## Caenorhabditis elegans RING-type domain-containing protein (CELE_T20F5.7)

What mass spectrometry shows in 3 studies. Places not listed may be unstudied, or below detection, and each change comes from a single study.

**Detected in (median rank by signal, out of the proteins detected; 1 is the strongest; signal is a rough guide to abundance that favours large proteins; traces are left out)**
- young adult: rank 3000 of 5400 (1 study)
- whole animal: rank 4000 of 6000 (1 study)

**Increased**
- UV-B (60 mJ/cm2, 6 h) vs mock treatment [whole L1 larvae of Caenorhabditis elegans (wild type N2)]: 1.7x (n=5)